## Escherichia coli wbbI Beta-1,6-galactofuranosyltransferase WbbI

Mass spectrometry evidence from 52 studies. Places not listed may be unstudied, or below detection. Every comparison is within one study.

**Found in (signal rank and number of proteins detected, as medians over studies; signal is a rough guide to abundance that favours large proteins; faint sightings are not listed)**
  cultured cells (Escherichia coli with Escherichia virus T7) — rank 310 of 2700 (1 study)
  adhered cells — rank 380 of 1000 (1 study)
  cultured cells — rank 590 of 1800 (41 studies, middle half 400 to 660)
  cultured cells (Escherichia coli with Escherichia phage hildybeyeler) — rank 680 of 2400 (1 study)
  biofilm — rank 750 of 2100 (2 studies, 710 to 800)
  cultured cells (Escherichia coli with Eggerthella lenta) — rank 640 of 1300 (1 study)

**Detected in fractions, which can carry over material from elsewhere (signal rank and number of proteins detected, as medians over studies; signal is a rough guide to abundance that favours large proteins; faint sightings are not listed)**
  cultured cells, membrane vesicles, gradient fraction 4 — rank 29 of 2000 (1 study)
  cultured cells, membrane vesicles, gradient fraction 3 — rank 38 of 1600 (1 study)
  cultured cells, membrane vesicles, gradient fraction 5 — rank 53 of 2000 (1 study)
  cultured cells, membrane vesicles, gradient fraction 6 — rank 64 of 2000 (1 study)
  cultured cells, membranes — rank 74 of 2000 (1 study)
  cultured cells, membrane vesicles, gradient fraction 2 — rank 46 of 760 (1 study)
  cultured cells, Tris/Triton X-100-soluble fraction — rank 63 of 820 (1 study)
  cultured cells, membrane vesicles, gradient fraction 7 — rank 98 of 2000 (1 study)
  cultured cells, membrane vesicles, gradient fraction 11 — rank 130 of 1900 (1 study)
  cultured cells, protein aggregates — rank 190 of 2400 (1 study)
  cultured cells, membrane vesicles, gradient fraction 8 — rank 180 of 2000 (1 study)
  cultured cells, Tris/SDS-soluble fraction — rank 150 of 650 (1 study)
  cultured cells, 50S ribosomal particles — rank 170 of 860 (1 study)
  cultured cells, insoluble fraction — rank 270 of 2000 (2 studies, 180 to 360)
  cultured cells, 40S particles — rank 200 of 1000 (1 study)
  cultured cells, 20S particles — rank 300 of 1100 (1 study)
  cultured cells, 30S ribosomal particles — rank 290 of 1000 (1 study)

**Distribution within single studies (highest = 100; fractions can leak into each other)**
  fractions of cultured cells: membrane vesicles, gradient fraction 4 100, membrane vesicles, gradient fraction 3 86, membrane vesicles, gradient fraction 5 64, membrane vesicles, gradient fraction 2 61, down to membrane vesicles 24
  fractions of cultured cells: Tris/Triton X-100-soluble fraction 100, Tris/SDS-soluble fraction 30, Tris-soluble fraction 1

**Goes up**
  Escherichia coli K-12 cells growing in LB; 90 min outgrowth vs stationary phase (0 min): 10-fold (n=2)
  Escherichia coli K-12 MG1655 cells grown in Gutnick minimal medium and nitrogen-starved for 24 h; hfq deletion vs wild type: 1.8-fold (n=3)
  Escherichia coli BW25113 cells grown anaerobically in LB with nitrate; tusA deletion vs wild type: 1.6-fold (n=3)
  Escherichia coli cells grown in M9 minimal medium; glucose plus casamino acids vs glucose only, strain LY177: 1.6-fold (n=3)

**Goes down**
  Escherichia coli K-12 cells; editing-deficient IleRS vs wild-type IleRS, both with clpB deletion and valine added: 1.7-fold (n=4)
  Escherichia coli K-12 cells; editing-deficient IleRS vs wild-type IleRS, both with clpB deletion and norvaline added: 2-fold (n=4)
  Escherichia coli K-12 cells; valine added vs no addition, editing-deficient IleRS with clpB deletion: 1.6-fold (n=4)
  Escherichia coli K-12 cells; norvaline added vs no addition, editing-deficient IleRS with clpB deletion: 1.6-fold (n=4); this study has 2 more such comparisons
  Escherichia coli MG1655 cultures grown to mid-log phase; rpoB H526Y mutant vs wild type: 2.2-fold (n=3)
  OOPS interphase (protein-RNA adducts) from UV-cross-linked Escherichia coli K-12 DH5α cells grown in M9LB medium; exponential phase vs lag phase: 1.4-fold (n=3)
  Escherichia coli BW25113 cells grown in Mueller Hinton broth, exponential phase; tolC ybjP double deletion vs wild type, exponential phase: 1.5-fold (n=3)
  soluble fraction of E. coli delta metC cells grown in minimal medium to stationary phase; Resc4 expression vs natural metC expression: 1.9-fold (n=3)

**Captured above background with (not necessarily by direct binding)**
  anti-FLAG pull-downs of peptidisc-reconstituted membrane proteome from Escherichia coli K-12 cells; SecY-SPA pull-down vs control pull-down: 3.5-fold (n=3)

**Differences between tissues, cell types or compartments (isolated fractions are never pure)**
  Escherichia coli K-12 MG1655 cells grown in LB to early stationary phase; Tris/Triton X-100-soluble fraction vs Tris-soluble fraction: 220-fold higher (n=3)
  Escherichia coli K-12 MG1655 cells grown in LB to early stationary phase; Tris/SDS-soluble fraction vs Tris-soluble fraction: 49-fold higher (n=3)